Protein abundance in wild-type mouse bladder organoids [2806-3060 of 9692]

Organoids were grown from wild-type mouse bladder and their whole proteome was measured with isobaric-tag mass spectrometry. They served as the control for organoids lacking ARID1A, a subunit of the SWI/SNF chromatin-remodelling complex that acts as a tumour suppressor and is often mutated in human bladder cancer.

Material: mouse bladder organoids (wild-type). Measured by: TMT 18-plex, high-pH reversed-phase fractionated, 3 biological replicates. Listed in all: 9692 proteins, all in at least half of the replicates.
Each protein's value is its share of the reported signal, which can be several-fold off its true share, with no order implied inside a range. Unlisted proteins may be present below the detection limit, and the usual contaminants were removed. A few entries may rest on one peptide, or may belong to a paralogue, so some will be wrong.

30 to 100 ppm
gene name,protein name
Aak1,AP2-associated protein kinase 1
Aars2,"Alanine--tRNA ligase, mitochondrial"
Abcb10,"ATP-binding cassette sub-family B member 10, mitochondrial"
Abhd14b,Protein ABHD14B
Abhd4,(Lyso)-N-acylphosphatidylethanolamine lipase
Acsbg1,Long-chain-fatty-acid--CoA ligase ACSBG1
Adprs,ADP-ribosylhydrolase ARH3
Ak4,"Adenylate kinase 4, mitochondrial"
Akap12,A-kinase anchor protein 12
Aldh3a2,Aldehyde dehydrogenase
Aldh5a1,"Succinate-semialdehyde dehydrogenase, mitochondrial"
Ammecr1,Nuclear protein AMMECR1
Ampd3,AMP deaminase
Anapc2,Anaphase-promoting complex subunit 2
Anln,Anillin
Anp32e,Acidic leucine-rich nuclear phosphoprotein 32 family member E
Apaf1,Apoptotic protease-activating factor 1
Aplp2,Amyloid-like protein 2
Apool,MICOS complex subunit Mic27
Arhgap17,Rho GTPase-activating protein 17
Arhgap21,Rho GTPase-activating protein 21
Arid1b,AT-rich interactive domain-containing protein 1B
Ascc1,Activating signal cointegrator 1 complex subunit 1
Ascc2,Activating signal cointegrator 1 complex subunit 2
Atg16l1,Autophagy-related protein 16-1
Baz2a,Bromodomain adjacent to zinc finger domain protein 2A
Bmi1,Polycomb complex protein BMI-1
Bms1,"BMS1 homolog, ribosome assembly protein (Yeast)"
Brk1,Protein BRICK1
Camsap3,Calmodulin-regulated spectrin-associated protein 3
Casp7,Caspase-7
Ccdc9,Coiled-coil domain-containing protein 9
Cenpe,Centromere-associated protein E
Chaf1b,Chromatin assembly factor 1 subunit B
Ciao3,Cytosolic iron-sulfur assembly component 3
Cisd2,CDGSH iron-sulfur domain-containing protein 2
Clpp,"ATP-dependent Clp protease proteolytic subunit, mitochondrial"
Cnot6l,CCR4-NOT transcription complex subunit 6-like
Cnpy4,Protein canopy homolog 4
Commd9,COMM domain-containing protein 9
Cpsf7,Cleavage and polyadenylation specificity factor subunit 7
Cryz,Quinone oxidoreductase
Csad,Cysteine sulfinic acid decarboxylase
Csnk1g1,Casein kinase I isoform gamma-1
Ctcf,Transcriptional repressor CTCF
Ctnnbl1,Beta-catenin-like protein 1
Ctsc,Dipeptidyl peptidase 1
Cwc22,Pre-mRNA-splicing factor CWC22 homolog
Cwf19l1,CWF19-like protein 1
Cyp20a1,Cytochrome P450 20A1
Czib,CXXC motif containing zinc binding protein
Dazap1,DAZ-associated protein 1
Ddt,D-dopachrome decarboxylase
Dennd10,DENN domain-containing protein 10
Denr,Density-regulated protein
Dera,Deoxyribose-phosphate aldolase
Dhx37,DEAH (Asp-Glu-Ala-His) box polypeptide 37
Dimt1,Dimethyladenosine transferase
Dmkn,Dermokine
Dnajc5,DnaJ homolog subfamily C member 5
Dnttip2,Deoxynucleotidyltransferase terminal-interacting protein 2
Dus3l,tRNA-dihydrouridine(47) synthase
Edc3,Enhancer of mRNA-decapping protein 3
Eed,Polycomb protein EED
Eefsec,Selenocysteine-specific elongation factor
Ehmt1,Histone-lysine N-methyltransferase EHMT1
Ehmt2,Histone-lysine N-methyltransferase EHMT2
Eif1,Eukaryotic translation initiation factor 1
Eif3k,Eukaryotic translation initiation factor 3 subunit K
Elp4,Elongator complex protein 4
Eml3,Echinoderm microtubule-associated protein-like 3
Enoph1,Enolase-phosphatase E1
Eny2,Transcription and mRNA export factor ENY2
Ep400,E1A-binding protein p400
Ergic3,Endoplasmic reticulum-Golgi intermediate compartment protein 3
Faim,Fas apoptotic inhibitory molecule 1
Fam114a1,Protein Noxp20
Fam83f,Protein FAM83F
Filip1l,Filamin A-interacting protein 1-like
Fkbp2,Peptidyl-prolyl cis-trans isomerase FKBP2
Fnbp1,Formin-binding protein 1
Frmd6,FERM domain-containing protein 6
Ftsj3,pre-rRNA 2'-O-ribose RNA methyltransferase FTSJ3
Gar1,H/ACA ribonucleoprotein complex subunit
Gga2,ADP-ribosylation factor-binding protein GGA2
Gm21992,Predicted gene 21992
Gm2a,Ganglioside GM2 activator
Golga7,Golgin subfamily A member 7
Golm1,Golgi membrane protein 1
Gsdmd,Gasdermin-D
Gsk3b,Glycogen synthase kinase-3 beta
Guk1,Guanylate kinase
H6pd,GDH/6PGL endoplasmic bifunctional protein
Haus6,"HAUS augmin-like complex, subunit 6"
Hdac5,Histone deacetylase
Heatr3,HEAT repeat-containing protein 3
Hectd3,E3 ubiquitin-protein ligase HECTD3
Helz,Probable helicase with zinc finger domain
Homer1,Homer protein homolog 1
Hsf1,Heat shock factor protein 1
Hspbap1,HSPB1-associated protein 1
Ikbkg,NF-kappa-B essential modulator
Inpp5b,"Type II inositol 1,4,5-trisphosphate 5-phosphatase"
IntS13,Integrator complex subunit 13
Irf2bp1,Interferon regulatory factor 2-binding protein 1
Itgb5,Integrin beta
Ivns1abp,Influenza virus NS1A-binding protein homolog
Klhdc4,Kelch domain-containing protein 4
Ldlr,Low-density lipoprotein receptor
Lnpk,Endoplasmic reticulum junction formation protein lunapark
Lrrk1,Leucine-rich repeat serine/threonine-protein kinase 1
Lsm4,U6 snRNA-associated Sm-like protein LSm4
Lxn,Latexin
Madd,MAP kinase-activating death domain protein
Maged2,MAGE family member D2
Magi3,Membrane-associated guanylate kinase inverted 3
Mecr,"Enoyl-[acyl-carrier-protein] reductase, mitochondrial"
Med1,Mediator of RNA polymerase II transcription subunit 1
Med14,Mediator of RNA polymerase II transcription subunit 14
Mfap1b,Microfibrillar-associated protein 1B
Micall2,MICAL-like protein 2
Mier1,Mesoderm induction early response protein 1
Mipep,Mitochondrial intermediate peptidase
Mix23,Protein MIX23
Mlh1,DNA mismatch repair protein Mlh1
Morc2a,ATPase MORC2A
Mphosph6,M-phase phosphoprotein 6
Mrpl1,Large ribosomal subunit protein uL1m
Mrpl11,Large ribosomal subunit protein uL11m
Mrpl2,"39S ribosomal protein L2, mitochondrial"
Mrpl21,Large ribosomal subunit protein bL21m
Mrpl44,Large ribosomal subunit protein mL44
Mrpl47,Large ribosomal subunit protein uL29m
Mrpl9,Large ribosomal subunit protein bL9m
Mrps23,Small ribosomal subunit protein mS23
Mrps30,Large ribosomal subunit protein mL65
Msln,Mesothelin
Mtcl1,Microtubule cross-linking factor 1
Mtif2,"Translation initiation factor IF-2, mitochondrial"
Mtmr1,Phosphatidylinositol-3-phosphate phosphatase MTMR1
Mtmr12,Myotubularin-related protein 12
Mtpap,"Poly(A) RNA polymerase, mitochondrial"
Mtx2,Metaxin-2
Myg1,MYG1 exonuclease
Nbn,Nibrin
Ncapd3,Condensin-2 complex subunit D3
Nck1,SH2/SH3 adapter protein Nck1
Ndufa12,NADH dehydrogenase [ubiquinone] 1 alpha subcomplex subunit 12
Ndufb4,NADH dehydrogenase [ubiquinone] 1 beta subcomplex subunit 4
Ndufb8,"NADH dehydrogenase [ubiquinone] 1 beta subcomplex subunit 8, mitochondrial"
Nisch,Nischarin
Nol6,Nucleolar protein 6
Nop14,Nucleolar protein 14
Nop16,Nucleolar protein 16
Npm3,Nucleoplasmin-3
Nup35,Nucleoporin NUP35
Ociad1,OCIA domain-containing protein 1
Optn,Optineurin
Ostf1,Osteoclast-stimulating factor 1
Pccb,"Propionyl-CoA carboxylase beta chain, mitochondrial"
Pde4dip,Myomegalin
Pdxk,Pyridoxal kinase
Pelo,Protein pelota homolog
Pgrmc2,Membrane-associated progesterone receptor component 2
Pik3r2,Phosphatidylinositol 3-kinase regulatory subunit beta
Plbd2,Putative phospholipase B-like 2
Plscr1,Phospholipid scramblase 1
Pmpcb,Mitochondrial-processing peptidase subunit beta
Pno1,RNA-binding protein PNO1
Pofut2,GDP-fucose protein O-fucosyltransferase 2
Poglut2,Protein O-glucosyltransferase 2
Ppih,Peptidyl-prolyl cis-trans isomerase
Ppil2,RING-type E3 ubiquitin-protein ligase PPIL2
Ppp6r1,Serine/threonine-protein phosphatase 6 regulatory subunit 1
Ppt1,Palmitoyl-protein thioesterase 1
Prag1,Inactive tyrosine-protein kinase PRAG1
Preb,Guanine nucleotide-exchange factor SEC12
Prkab1,5'-AMP-activated protein kinase subunit beta-1
Prkra,Interferon-inducible double-stranded RNA-dependent protein kinase activator A
Prpf4,U4/U6 small nuclear ribonucleoprotein Prp4
Pter,N-acetyltaurine hydrolase
Ptms,Parathymosin
Pura,Transcriptional activator protein Pur-alpha
Pxdn,Peroxidasin homolog
Pym1,Partner of Y14 and mago
Rab11fip5,Rab11 family-interacting protein 5
Rab9a,Ras-related protein Rab-9A
Ralgapb,Ral GTPase-activating protein subunit beta
Ranbp9,Ran-binding protein 9
Rap2b,Ras-related protein Rap-2b
Rars2,"Probable arginine--tRNA ligase, mitochondrial"
Rasa3,Ras GTPase-activating protein 3
Rfc3,Replication factor C subunit 3
Rgs12,Regulator of G-protein-signaling 12
Riox1,Ribosomal oxygenase 1
Rnf25,E3 ubiquitin-protein ligase RNF25
Rpap1,RNA polymerase II-associated protein 1
Rpf2,Ribosome production factor 2 homolog
Rprd2,Regulation of nuclear pre-mRNA domain-containing protein 2
Rrp1b,Ribosomal RNA processing protein 1 homolog B
Rtkn,Rhotekin
S100a13,Protein S100-A13
Sccpdh,Saccharopine dehydrogenase-like oxidoreductase
Scly,Selenocysteine lyase
Sde2,Splicing regulator SDE2
Sec24a,Protein transport protein Sec24A
Sepsecs,O-phosphoseryl-tRNA(Sec) selenium transferase
Setd2,Histone-lysine N-methyltransferase SETD2
Setd7,Histone-lysine N-methyltransferase SETD7
Sigmar1,Sigma non-opioid intracellular receptor 1
Slc25a10,Mitochondrial dicarboxylate carrier
Slc25a20,Mitochondrial carnitine/acylcarnitine carrier protein
Slc27a4,Long-chain fatty acid transport protein 4
Slc39a7,Zinc transporter SLC39A7
Slc44a1,Choline transporter-like protein 1
Smpd4,Sphingomyelin phosphodiesterase 4
Snf8,Vacuolar-sorting protein SNF8
Snrnp40,U5 small nuclear ribonucleoprotein 40 kDa protein
Son,Protein SON
sp[10],
Srbd1,S1 RNA-binding domain-containing protein 1
Srcap,Snf2-related CREBBP activator protein
Ssrp1,FACT complex subunit SSRP1
Stap2,Signal-transducing adaptor protein 2
Stat5a,Signal transducer and activator of transcription 5A
Stk4,Serine/threonine-protein kinase 4
Stx8,Syntaxin-8
Tbc1d17,TBC1 domain family member 17
Tbc1d5,TBC1 domain family member 5
Tbce,Tubulin-specific chaperone E
Thoc1,THO complex subunit 1
Tial1,Nucleolysin TIAR
Timm13,Mitochondrial import inner membrane translocase subunit Tim13
Timm8a1,Mitochondrial import inner membrane translocase subunit Tim8 A
Tm9sf1,Transmembrane 9 superfamily member
Top2b,DNA topoisomerase 2-beta
Trmt1,tRNA (guanine(26)-N(2))-dimethyltransferase
Trmt1l,TRMT1-like protein
Ttc27,Tetratricopeptide repeat protein 27
Tuft1,Tuftelin
Ube4a,Ubiquitin conjugation factor E4 A
Ubl4a,Ubiquitin-like protein 4A
Ublcp1,Ubiquitin-like domain-containing CTD phosphatase 1
Urb1,Nucleolar pre-ribosomal-associated protein 1
Vta1,Vacuolar protein sorting-associated protein VTA1 homolog
Wac,WW domain-containing adapter protein with coiled-coil
Wasl,Actin nucleation-promoting factor WASL
Wdr3,WD repeat-containing protein 3
Wdr44,WD repeat-containing protein 44
Wdr77,Methylosome protein WDR77
Wipf2,WAS/WASL-interacting protein family member 2
Wrnip1,ATPase WRNIP1
Ythdf2,YTH domain-containing family protein 2
Znf598,E3 ubiquitin-protein ligase ZNF598
Zw10,Centromere/kinetochore protein zw10 homolog